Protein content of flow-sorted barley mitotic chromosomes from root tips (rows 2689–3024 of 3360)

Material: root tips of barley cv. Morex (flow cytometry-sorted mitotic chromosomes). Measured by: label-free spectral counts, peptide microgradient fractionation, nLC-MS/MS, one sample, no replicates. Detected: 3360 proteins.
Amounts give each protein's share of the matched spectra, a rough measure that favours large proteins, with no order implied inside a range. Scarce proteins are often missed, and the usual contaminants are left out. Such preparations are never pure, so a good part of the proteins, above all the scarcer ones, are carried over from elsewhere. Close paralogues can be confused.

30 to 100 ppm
id	protein_name
A0A287DVN5	Uncharacterized protein
A0A287DVN8	Uncharacterized protein
A0A287DVP8	Uncharacterized protein
A0A287DXW1	Uncharacterized protein
A0A287DXW7	Uncharacterized protein
A0A287DXX3	Uncharacterized protein
A0A287DXX4	Uncharacterized protein
A0A287DXX8	Uncharacterized protein
A0A287DXY5	Uncharacterized protein
A0A287DY05	Uncharacterized protein
A0A287DY06	Uncharacterized protein
A0A287DY10	Uncharacterized protein
A0A287DY14	Uncharacterized protein
A0A287DYS4	Pyruvate dehydrogenase E1 component subunit beta
A0A287DYU0	Pyruvate dehydrogenase E1 component subunit beta
A0A287DYV8	Pyruvate dehydrogenase E1 component subunit beta
A0A287DYX7	Pyruvate dehydrogenase E1 component subunit beta
A0A287EAM8	AAA domain-containing protein
A0A287EHZ8	Uncharacterized protein
A0A287EJS4	Cation_ATPase_N domain-containing protein
A0A287EPB6	Uncharacterized protein
A0A287EPD2	Uncharacterized protein
A0A287EPH0	Uncharacterized protein
A0A287EPI8	Uncharacterized protein
A0A287EX51	Usp domain-containing protein
A0A287F5K5	Uncharacterized protein
A0A287FHV8	Uncharacterized protein
A0A287FHW4	Uncharacterized protein
A0A287FHX4	Uncharacterized protein
A0A287FHX5	Uncharacterized protein
A0A287FHX8	Uncharacterized protein
A0A287FHX9	Uncharacterized protein
A0A287FHY1	Uncharacterized protein
A0A287FHY2	Uncharacterized protein
A0A287FHY6	Uncharacterized protein
A0A287FHY7	Uncharacterized protein
A0A287FRJ2	Signal peptidase I
A0A287FRJ7	Signal peptidase I
A0A287FWU9	Uncharacterized protein
A0A287FWV5	Uncharacterized protein
A0A287FZJ0	Uncharacterized protein
A0A287G6R8	AAA domain-containing protein
A0A287G6S1	AAA domain-containing protein
A0A287G6S2	AAA domain-containing protein
A0A287GF97	Uncharacterized protein
A0A287GLX6	Uncharacterized protein
A0A287GLZ4	FAS1 domain-containing protein
A0A287GSR1	AAA domain-containing protein
A0A287GSU5	AAA domain-containing protein
A0A287GTW2	WD_REPEATS_REGION domain-containing protein
A0A287GW30	Pyruvate dehydrogenase E1 component subunit alpha
A0A287GW56	Pyruvate dehydrogenase E1 component subunit alpha
A0A287GW71	Pyruvate dehydrogenase E1 component subunit alpha
A0A287H0F0	Peptidylprolyl isomerase
A0A287HG55	Uncharacterized protein
A0A287HG62	Peroxidase
A0A287HI13	Glycosyltransferase
A0A287HI50	Glycosyltransferase
A0A287HMC1	Uncharacterized protein
A0A287HQG7	Succinate--CoA ligase
A0A287HWF6	Uncharacterized protein
A0A287HWG0	Uncharacterized protein
A0A287HWH5	Uncharacterized protein
A0A287HWI0	Uncharacterized protein
A0A287HWI4	Uncharacterized protein
A0A287HWR2	Uncharacterized protein
A0A287HWS4	Uncharacterized protein
A0A287HWT5	Uncharacterized protein
A0A287HWU5	Uncharacterized protein
A0A287HWX1	Uncharacterized protein
A0A287HX00	Uncharacterized protein
A0A287IKA2	Uncharacterized protein
A0A287IKA6	Uncharacterized protein
A0A287IKA7	Uncharacterized protein
A0A287IKB1	Uncharacterized protein
A0A287IKE7	Uncharacterized protein
A0A287IP71	Uncharacterized protein
A0A287IP79	Uncharacterized protein
A0A287IPB2	Uncharacterized protein
A0A287IR57	Uncharacterized protein
A0A287IR87	Uncharacterized protein
A0A287IRB4	Uncharacterized protein
A0A287IRB9	DUF642 domain-containing protein
A0A287IRD0	Uncharacterized protein
A0A287IRD5	DUF642 domain-containing protein
A0A287J6Y7	HP domain-containing protein
A0A287J737	Uncharacterized protein
A0A287JAS3	Brix domain-containing protein
A0A287JAY8	Brix domain-containing protein
A0A287JHN8	Uncharacterized protein
A0A287JHP4	Uncharacterized protein
A0A287JHQ6	Uncharacterized protein
A0A287JHW0	Uncharacterized protein
A0A287JHW3	Uncharacterized protein
A0A287JTQ4	Importin N-terminal domain-containing protein
A0A287JTR3	Importin N-terminal domain-containing protein
A0A287JTU2	Importin N-terminal domain-containing protein
A0A287JU15	Importin N-terminal domain-containing protein
A0A287K3K6	Uncharacterized protein
A0A287KGB3	Uncharacterized protein
A0A287KMM9	Uncharacterized protein
A0A287KMQ8	Uncharacterized protein
A0A287KMR5	Uncharacterized protein
A0A287KN33	VHS domain-containing protein
A0A287KN50	VHS domain-containing protein
A0A287L123	Uncharacterized protein
A0A287L3S4	Uncharacterized protein
A0A287L3S5	Uncharacterized protein
A0A287L3S9	Uncharacterized protein
A0A287L3T0	Uncharacterized protein
A0A287LA40	AAA domain-containing protein
A0A287LA47	AAA domain-containing protein
A0A287LA51	AAA domain-containing protein
A0A287LA55	AAA domain-containing protein
A0A287LA64	AAA domain-containing protein
A0A287LA66	AAA domain-containing protein
A0A287LA68	AAA domain-containing protein
A0A287LLQ8	Tr-type G domain-containing protein
A0A287LLQ9	Tr-type G domain-containing protein
A0A287LM47	AAA domain-containing protein
A0A287LM51	AAA domain-containing protein
A0A287LM58	AAA domain-containing protein
A0A287LM59	AAA domain-containing protein
A0A287LM65	AAA domain-containing protein
A0A287LM72	AAA domain-containing protein
A0A287LPM7	Peroxidase
A0A287LT80	Uncharacterized protein
A0A287LVL0	NAD_binding_1 domain-containing protein
A0A287LVR5	Uncharacterized protein
A0A287LVT6	Uncharacterized protein
A0A287LVT8	Uncharacterized protein
A0A287LVT9	Uncharacterized protein
A0A287MR30	Small nuclear ribonucleoprotein Sm D2
A0A287MRY6	HP domain-containing protein
A0A287MS12	HP domain-containing protein
A0A287MS18	HP domain-containing protein
A0A287MS27	HP domain-containing protein
A0A287MS29	HP domain-containing protein
A0A287MT79	Uncharacterized protein
A0A287MT82	Uncharacterized protein
A0A287MT87	Uncharacterized protein
A0A287MT98	Uncharacterized protein
A0A287MWF4	Peptidyl-prolyl cis-trans isomerase
A0A287MY93	LRRcap domain-containing protein
A0A287MY95	LRRcap domain-containing protein
A0A287MY98	LRRcap domain-containing protein
A0A287MYA4	LRRcap domain-containing protein
A0A287N4D8	Uncharacterized protein
A0A287N4I2	Uncharacterized protein
A0A287N4L4	Calcium load-activated calcium channel
A0A287N753	Alba domain-containing protein
A0A287N772	Alba domain-containing protein
A0A287N7I4	Alba domain-containing protein
A0A287NFW2	Uncharacterized protein
A0A287NLA4	Uncharacterized protein
A0A287NLB5	Uncharacterized protein
A0A287NLC1	Uncharacterized protein
A0A287NLC5	AMP-binding domain-containing protein
A0A287NLD0	Uncharacterized protein
A0A287NLD6	Uncharacterized protein
A0A287NLG6	AMP-binding domain-containing protein
A0A287NLH6	Uncharacterized protein
A0A287NLI2	Uncharacterized protein
A0A287NLN3	AMP-binding domain-containing protein
A0A287NLN7	Uncharacterized protein
A0A287NLR3	Uncharacterized protein
A0A287NLR7	Uncharacterized protein
A0A287NLS2	Uncharacterized protein
A0A287NP07	U2 snRNP auxiliary factor large subunit
A0A287NP26	U2 snRNP auxiliary factor large subunit
A0A287NP32	U2 snRNP auxiliary factor large subunit
A0A287NP41	U2 snRNP auxiliary factor large subunit
A0A287NPA6	U2 snRNP auxiliary factor large subunit
A0A287NPB3	U2 snRNP auxiliary factor large subunit
A0A287NPD1	U2 snRNP auxiliary factor large subunit
A0A287NPE0	U2 snRNP auxiliary factor large subunit
A0A287NPF8	U2 snRNP auxiliary factor large subunit
A0A287NPI3	U2 snRNP auxiliary factor large subunit
A0A287NT50	Uncharacterized protein
A0A287NT55	Uncharacterized protein
A0A287NT67	Uncharacterized protein
A0A287NT72	Uncharacterized protein
A0A287NTU1	Uncharacterized protein
A0A287NTU6	Uncharacterized protein
A0A287NV02	Proteasome subunit alpha type
A0A287NZQ2	Macro domain-containing protein
A0A287P023	Macro domain-containing protein
A0A287P3G1	Uncharacterized protein
A0A287P898	Uncharacterized protein
A0A287PVP9	Uncharacterized protein
A0A287PWM5	Uncharacterized protein
A0A287PZT6	Small nuclear ribonucleoprotein Sm D2
A0A287PZU1	Small nuclear ribonucleoprotein Sm D2
A0A287Q0M3	Small nuclear ribonucleoprotein Sm D2
A0A287Q4H7	Uncharacterized protein
A0A287Q4U2	Uncharacterized protein
A0A287QCC3	Uncharacterized protein
A0A287QKD9	Zinc-hook domain-containing protein
A0A287QKG6	Zinc-hook domain-containing protein
A0A287QKH1	Zinc-hook domain-containing protein
A0A287QKQ1	Zinc-hook domain-containing protein
A0A287QKQ6	Zinc-hook domain-containing protein
A0A287QKR2	Zinc-hook domain-containing protein
A0A287QTX4	ADK_lid domain-containing protein
A0A287QU16	Uncharacterized protein
A0A287QU38	Uncharacterized protein
A0A287QUE9	Uncharacterized protein
A0A287QUJ9	Uncharacterized protein
A0A287QUM3	SAP domain-containing protein
A0A287QUM7	SAP domain-containing protein
A0A287QUP9	Uncharacterized protein
A0A287QUQ2	Uncharacterized protein
A0A287QUR5	SAP domain-containing protein
A0A287QUR6	SAP domain-containing protein
A0A287QUS1	SAP domain-containing protein
A0A287QUY2	SAP domain-containing protein
A0A287QUY9	Uncharacterized protein
A0A287QV02	SAP domain-containing protein
A0A287QV15	SAP domain-containing protein
A0A287QV42	Uncharacterized protein
A0A287QVU9	Dihydrolipoamide acetyltransferase component of pyruvate dehydrogenase complex
A0A287QW37	Dihydrolipoamide acetyltransferase component of pyruvate dehydrogenase complex
A0A287QWA1	Dihydrolipoamide acetyltransferase component of pyruvate dehydrogenase complex
A0A287QYN1	Uncharacterized protein
A0A287QZ51	FAD-binding PCMH-type domain-containing protein
A0A287QZZ0	Uncharacterized protein
A0A287R037	Uncharacterized protein
A0A287R049	Uncharacterized protein
A0A287RD60	WD_REPEATS_REGION domain-containing protein
A0A287RKH9	ATP-dependent 6-phosphofructokinase
A0A287RU36	DOMON domain-containing protein
A0A287RWM4	ANK_REP_REGION domain-containing protein
A0A287RWM9	ANK_REP_REGION domain-containing protein
A0A287RWW3	ANK_REP_REGION domain-containing protein
A0A287RWW7	ANK_REP_REGION domain-containing protein
A0A287RWZ3	ANK_REP_REGION domain-containing protein
A0A287RX42	ANK_REP_REGION domain-containing protein
A0A287S8D5	Uncharacterized protein
A0A287S8D7	Uncharacterized protein
A0A287S8E0	Uncharacterized protein
A0A287S8F0	Uncharacterized protein
A0A287S8F7	Uncharacterized protein
A0A287S8G3	Uncharacterized protein
A0A287S8J1	Uncharacterized protein
A0A287S8L4	Uncharacterized protein
A0A287S8N4	Uncharacterized protein
A0A287S9F7	Pyruvate dehydrogenase E1 component subunit beta
A0A287S9G2	Pyruvate dehydrogenase E1 component subunit beta
A0A287S9G7	Pyruvate dehydrogenase E1 component subunit beta
A0A287S9K5	Pyruvate dehydrogenase E1 component subunit beta
A0A287S9L1	Pyruvate dehydrogenase E1 component subunit beta
A0A287S9N1	Pyruvate dehydrogenase E1 component subunit beta
A0A287S9P2	Pyruvate dehydrogenase E1 component subunit beta
A0A287SBD2	ATP-sulfurylase domain-containing protein
A0A287SBF9	ATP-sulfurylase domain-containing protein
A0A287SBG6	Uncharacterized protein
A0A287SK45	YTH domain-containing protein
A0A287SPZ1	Proteasome subunit beta
A0A287SQ05	Proteasome subunit beta
A0A287T1G0	Uncharacterized protein
A0A287T1G2	Uncharacterized protein
A0A287T1G7	Uncharacterized protein
A0A287T1H0	Uncharacterized protein
A0A287T1H6	Uncharacterized protein
A0A287T1K8	Uncharacterized protein
A0A287TK22	PPM-type phosphatase domain-containing protein
A0A287U559	Cellulose synthase
A0A287U5P9	Cellulose synthase
A0A287U637	Brix domain-containing protein
A0A287U8C5	Uncharacterized protein
A0A287U8D4	Uncharacterized protein
A0A287U8D9	Uncharacterized protein
A0A287UAA3	Uncharacterized protein
A0A287UIE0	AAA domain-containing protein
A0A287ULV6	Transmembrane 9 superfamily member
A0A287ULW2	Transmembrane 9 superfamily member
A0A287VPD6	Proteasome subunit beta
A0A287VPE1	Uncharacterized protein
A0A287VPU5	Uncharacterized protein
A0A287W0Y4	Uncharacterized protein
A0A287WEN6	Transmembrane 9 superfamily member
A0A287WJQ6	NTF2 domain-containing protein
A0A287WL01	ANK_REP_REGION domain-containing protein
A0A287WPE8	TPT domain-containing protein
A0A287WPL2	TPT domain-containing protein
A0A287WRW2	Glucose-1-phosphate adenylyltransferase
A0A287WU44	DNA topoisomerase I
A0A287WU57	DNA topoisomerase I
A0A287XUC5	Epimerase domain-containing protein
AGP-S1b	Glucose-1-phosphate adenylyltransferase
F2CSY5	Trafficking protein particle complex subunit
LOC123395497	adenylate kinase
LOC123395946	Pyruvate dehydrogenase E1 component subunit beta
LOC123399737	Zinc-hook domain-containing protein
LOC123402981	Predicted protein
LOC123405971	Predicted protein
LOC123406934	Predicted protein
LOC123410203	GDP-L-fucose synthase
LOC123410275	DNA topoisomerase I
LOC123412849	Transmembrane 9 superfamily member
LOC123425081	Predicted protein
LOC123425902	non-specific serine/threonine protein kinase
LOC123427570	AA_kinase domain-containing protein
LOC123430839	UDP-glucose:glycoprotein glucosyltransferase
LOC123435849	3-hydroxyisobutyryl-CoA hydrolase
LOC123444041	Ribokinase
LOC123445657	Predicted protein
LOC123446794	Peptidyl-prolyl cis-trans isomerase
LOC123447696	Predicted protein
LOC123448306	U2 snRNP auxiliary factor large subunit
LOC123448546	Proteasome subunit alpha type
LOC123449942	Small nuclear ribonucleoprotein Sm D2
M0UGS3	AAA domain-containing protein
M0UYH6	Pyruvate dehydrogenase E1 component subunit beta
M0V118	Small nuclear ribonucleoprotein Sm D2
M0V9A9	Uncharacterized protein
M0VID3	Uncharacterized protein
M0VMD6	Uncharacterized protein
M0VMD8	Uncharacterized protein
M0WPB1	SAP domain-containing protein
M0WPB2	SAP domain-containing protein
M0WQZ6	Pyruvate dehydrogenase E1 component subunit beta
M0X102	Uncharacterized protein
M0X4P9	Uncharacterized protein
M0XJ70	UBIQUITIN_CONJUGAT_2 domain-containing protein
M0XJP1	HP domain-containing protein
M0XKQ7	WD_REPEATS_REGION domain-containing protein
M0XYS7	Uncharacterized protein
M0Y7B9	Uncharacterized protein
M0YG02	Uncharacterized protein
M0YQK9	DDT domain-containing protein
M0YQL0	DDT domain-containing protein
M0YQL1	Uncharacterized protein
M0YZC3	Uncharacterized protein
M0ZD08	Chymotrypsin inhibitor-2
rps4	Ribosomal protein small subunit 4